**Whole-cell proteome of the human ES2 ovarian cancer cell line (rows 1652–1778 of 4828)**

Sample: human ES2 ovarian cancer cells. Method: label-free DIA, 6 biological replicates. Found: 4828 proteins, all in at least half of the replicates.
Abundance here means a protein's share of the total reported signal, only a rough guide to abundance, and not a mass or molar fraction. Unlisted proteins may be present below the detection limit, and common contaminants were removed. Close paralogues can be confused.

Rank	Gene name	Protein id	Description	Amount (ppm)	Detected in
1652	MIX23	Q4VC31	Protein MIX23	83	6/6
1653	UFM1	P61960	Ubiquitin-fold modifier 1	82	6/6
1654	TUBB3	Q13509	Tubulin beta-3 chain	82	6/6
1655	OXCT1	P55809	Succinyl-CoA:3-ketoacid coenzyme A transferase 1, mitochondrial	82	6/6
1656	HSP90AB4P	Q58FF6	Putative heat shock protein HSP 90-beta 4	82	6/6
1657	CTR9	Q6PD62	RNA polymerase-associated protein CTR9 homolog	82	6/6
1658	VMP1	Q96GC9	Vacuole membrane protein 1	82	6/6
1659	AK3	Q9UIJ7	GTP:AMP phosphotransferase AK3, mitochondrial	82	6/6
1660	NDUFA4	O00483	Cytochrome c oxidase subunit NDUFA4	82	6/6
1661	PDE12	Q6L8Q7	2',5'-phosphodiesterase 12	82	6/6
1662	TOMM22	Q9NS69	Mitochondrial import receptor subunit TOM22 homolog	82	6/6
1663	CPA4	Q9UI42	Carboxypeptidase A4	82	6/6
1664	TXNDC9	O14530	Thioredoxin domain-containing protein 9	81	6/6
1665	TSG101	Q99816	Tumor susceptibility gene 101 protein	81	6/6
1666	SRP72	O76094	Signal recognition particle subunit SRP72	81	6/6
1667	USP47	Q96K76	Ubiquitin carboxyl-terminal hydrolase 47	81	6/6
1668	PCYT1A	P49585	Choline-phosphate cytidylyltransferase A	81	6/6
1669	TBC1D15	Q8TC07	TBC1 domain family member 15	81	6/6
1670	MRPS22	P82650	Small ribosomal subunit protein mS22	81	6/6
1671	MANF	P55145	Mesencephalic astrocyte-derived neurotrophic factor	81	6/6
1672	ARFGAP2	Q8N6H7	ADP-ribosylation factor GTPase-activating protein 2	81	6/6
1673	SLC25A13	Q9UJS0	Electrogenic aspartate/glutamate antiporter SLC25A13, mitochondrial	81	6/6
1674	YTHDF2	Q9Y5A9	YTH domain-containing family protein 2	81	6/6
1675	HPDL	Q96IR7	4-hydroxyphenylpyruvate dioxygenase-like protein	81	6/6
1676	DTD1	Q8TEA8	D-aminoacyl-tRNA deacylase 1	81	6/6
1677	IMP3	Q9NV31	U3 small nucleolar ribonucleoprotein protein IMP3	81	6/6
1678	RPRD1B	Q9NQG5	Regulation of nuclear pre-mRNA domain-containing protein 1B	81	6/6
1679	ENO3	P13929	Beta-enolase	81	5/6
1680	MRPS17	Q9Y2R5	Small ribosomal subunit protein uS17m	81	6/6
1681	ADAR	P55265	Double-stranded RNA-specific adenosine deaminase	81	6/6
1682	ECHDC1	Q9NTX5	Ethylmalonyl-CoA decarboxylase	81	6/6
1683	SNX4	O95219	Sorting nexin-4	81	6/6
1684	NSUN2	Q08J23	RNA cytosine C(5)-methyltransferase NSUN2	81	6/6
1685	MRPL28	Q13084	Large ribosomal subunit protein bL28m	81	6/6
1686	PEA15	Q15121	Astrocytic phosphoprotein PEA-15	81	6/6
1687	FLII	Q13045	Protein flightless-1 homolog	80	6/6
1688	PAPOLA	P51003	Poly(A) polymerase alpha	80	6/6
1689	MRPS2	Q9Y399	Small ribosomal subunit protein uS2m	80	6/6
1690	VPS25	Q9BRG1	Vacuolar protein-sorting-associated protein 25	80	6/6
1691	ANXA4	P09525	Annexin A4	80	6/6
1692	SH3BGRL	O75368	Adapter SH3BGRL	80	6/6
1693	GNE	Q9Y223	Bifunctional UDP-N-acetylglucosamine 2-epimerase/N-acetylmannosamine kinase	80	6/6
1694	UNC45A	Q9H3U1	Protein unc-45 homolog A	80	6/6
1695	TRA2B	P62995	Transformer-2 protein homolog beta	80	6/6
1696	RO60	P10155	RNA-binding protein RO60	80	6/6
1697	UBXN7	O94888	UBX domain-containing protein 7	80	6/6
1698	IGF2BP1	Q9NZI8	Insulin-like growth factor 2 mRNA-binding protein 1	80	6/6
1699	NDUFB10	O96000	NADH dehydrogenase [ubiquinone] 1 beta subcomplex subunit 10	79	6/6
1700	CFAP20	Q9Y6A4	Cilia- and flagella-associated protein 20	79	6/6
1701	PPP6R3	Q5H9R7	Serine/threonine-protein phosphatase 6 regulatory subunit 3	79	6/6
1702	GATM	P50440	Glycine amidinotransferase, mitochondrial	79	6/6
1703	TRIP6	Q15654	Thyroid receptor-interacting protein 6	79	6/6
1704	ETHE1	O95571	Persulfide dioxygenase ETHE1, mitochondrial	79	6/6
1705	SCYL1	Q96KG9	N-terminal kinase-like protein	79	6/6
1706	KRR1	Q13601	KRR1 small subunit processome component homolog	79	6/6
1707	TPP1	O14773	Tripeptidyl-peptidase 1	79	6/6
1708	EXOC4	Q96A65	Exocyst complex component 4	79	6/6
1709	PUS7	Q96PZ0	Pseudouridylate synthase 7 homolog	79	6/6
1710	EPB41L2	O43491	Band 4.1-like protein 2	79	6/6
1711	PSME2	Q9UL46	Proteasome activator complex subunit 2	79	6/6
1712	PAPSS2	O95340	Bifunctional 3'-phosphoadenosine 5'-phosphosulfate synthase 2	79	6/6
1713	ACOX1	Q15067	Peroxisomal acyl-coenzyme A oxidase 1	79	6/6
1714	CCDC22	O60826	Coiled-coil domain-containing protein 22	79	6/6
1715	ATAD1	Q8NBU5	Outer mitochondrial transmembrane helix translocase	79	6/6
1716	IGBP1	P78318	Immunoglobulin-binding protein 1	78	6/6
1717	MDN1	Q9NU22	Midasin	78	6/6
1718	TRIM25	Q14258	E3 ubiquitin/ISG15 ligase TRIM25	78	6/6
1719	PFKL	P17858	ATP-dependent 6-phosphofructokinase, liver type	78	6/6
1720	CDK11B/CDK11A	P21127	Cyclin-dependent kinase 11B	78	6/6
1721	VKORC1	Q9BQB6	Vitamin K epoxide reductase complex subunit 1	78	6/6
1722	AAMP	Q13685	Angio-associated migratory cell protein	78	6/6
1723	ACACA	Q13085	Acetyl-CoA carboxylase 1	78	6/6
1724	STX12	Q86Y82	Syntaxin-12	78	6/6
1725	PPP5C	P53041	Serine/threonine-protein phosphatase 5	78	6/6
1726	RRM2	P31350	Ribonucleoside-diphosphate reductase subunit M2	78	6/6
1727	PPIG	Q13427	Peptidyl-prolyl cis-trans isomerase G	78	6/6
1728	SF3B4	Q15427	Splicing factor 3B subunit 4	78	6/6
1729	ILK	Q13418	Scaffold protein ILK	78	6/6
1730	SART1	O43290	U4/U6.U5 tri-snRNP-associated protein 1	78	6/6
1731	ERCC3	P19447	General transcription and DNA repair factor IIH helicase/translocase subunit XPB	78	6/6
1732	ALG5	Q9Y673	Dolichyl-phosphate beta-glucosyltransferase	78	6/6
1733	ARL6IP5	O75915	PRA1 family protein 3	77	6/6
1734	TXLNG	Q9NUQ3	Gamma-taxilin	77	6/6
1735	HECTD1	Q9ULT8	E3 ubiquitin-protein ligase HECTD1	77	6/6
1736	RRAGA	Q7L523	Ras-related GTP-binding protein A	77	6/6
1737	PDS5A	Q29RF7	Sister chromatid cohesion protein PDS5 homolog A	77	6/6
1738	SUPT5H	O00267	Transcription elongation factor SPT5	77	6/6
1739	PURA	Q00577	Transcriptional activator protein Pur-alpha	77	6/6
1740	SDHA	P31040	Succinate dehydrogenase [ubiquinone] flavoprotein subunit, mitochondrial	77	6/6
1741	FXR1	P51114	RNA-binding protein FXR1	77	6/6
1742	NAGLU	P54802	Alpha-N-acetylglucosaminidase	77	5/6
1743	GTF3C4	Q9UKN8	General transcription factor 3C polypeptide 4	77	6/6
1744	MRPL11	Q9Y3B7	Large ribosomal subunit protein uL11m	77	6/6
1745	PPP3CB/PPP3CA	P16298	Serine/threonine-protein phosphatase 2B catalytic subunit beta isoform	77	6/6
1746	UBL5	Q9BZL1	Ubiquitin-like protein 5	77	6/6
1747	CDK4	P11802	Cyclin-dependent kinase 4	77	6/6
1748	EI24	O14681	Etoposide-induced protein 2.4 homolog	76	6/6
1749	TIMM50	Q3ZCQ8	Mitochondrial import inner membrane translocase subunit TIM50	76	6/6
1750	ERAP1	Q9NZ08	Endoplasmic reticulum aminopeptidase 1	76	6/6
1751	NDUFA10	O95299	NADH dehydrogenase [ubiquinone] 1 alpha subcomplex subunit 10, mitochondrial	76	6/6
1752	VPS16	Q9H269	Vacuolar protein sorting-associated protein 16 homolog	76	6/6
1753	ISY1	Q9ULR0	Pre-mRNA-splicing factor ISY1 homolog	76	6/6
1754	STK24	Q9Y6E0	Serine/threonine-protein kinase 24	76	6/6
1755	EGFR	P00533	Epidermal growth factor receptor	76	6/6
1756	DHX29	Q7Z478	ATP-dependent RNA helicase DHX29	76	6/6
1757	GPX1	P07203	Glutathione peroxidase 1	76	6/6
1758	EML4	Q9HC35	Echinoderm microtubule-associated protein-like 4	76	6/6
1759	LAMA5	O15230	Laminin subunit alpha-5	76	4/6
1760	MTR	Q99707	Methionine synthase	76	6/6
1761	CIAO1	O76071	Probable cytosolic iron-sulfur protein assembly protein CIAO1	76	6/6
1762	NUP98	P52948	Nuclear pore complex protein Nup98-Nup96	76	6/6
1763	SUMF2	Q8NBJ7	Inactive C-alpha-formylglycine-generating enzyme 2	76	6/6
1764	TMX4	Q9H1E5	Thioredoxin-related transmembrane protein 4	76	6/6
1765	PODXL	O00592	Podocalyxin	76	6/6
1766	CISD2	Q8N5K1	CDGSH iron-sulfur domain-containing protein 2	76	6/6
1767	KIF23	Q02241	Kinesin-like protein KIF23	76	6/6
1768	ARL6IP1	Q15041	ADP-ribosylation factor-like protein 6-interacting protein 1	76	6/6
1769	TRIP12	Q14669	E3 ubiquitin-protein ligase TRIP12	76	6/6
1770	FAF1	Q9UNN5	FAS-associated factor 1	76	6/6
1771	RAB5A	P20339	Ras-related protein Rab-5A	75	6/6
1772	CDC23	Q9UJX2	Cell division cycle protein 23 homolog	75	6/6
1773	DNPEP	Q9ULA0	Aspartyl aminopeptidase	75	6/6
1774	FKBP14	Q9NWM8	Peptidyl-prolyl cis-trans isomerase FKBP14	75	6/6
1775	MCFD2	Q8NI22	Multiple coagulation factor deficiency protein 2	75	6/6
1776	GTF3C1	Q12789	General transcription factor 3C polypeptide 1	75	6/6
1777	NANS	Q9NR45	N-acetylneuraminate-9-phosphate synthase	75	6/6
1778	TUBG1	P23258	Tubulin gamma-1 chain	75	6/6